Title: Uridine kinase (Os08g0530000), Oryza sativa

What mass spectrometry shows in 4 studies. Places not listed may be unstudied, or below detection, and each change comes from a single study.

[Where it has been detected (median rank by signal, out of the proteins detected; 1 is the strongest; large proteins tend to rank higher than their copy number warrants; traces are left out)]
leaf: rank 1500 of 7500 (3 studies, 1400 to 2400)
seed: rank 2300 of 6000 (1 study)
seedling: rank 2200 of 4200 (1 study)

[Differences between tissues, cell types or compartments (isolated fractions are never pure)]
seed vs leaf — Oryza sativa — 2-fold lower (n=3)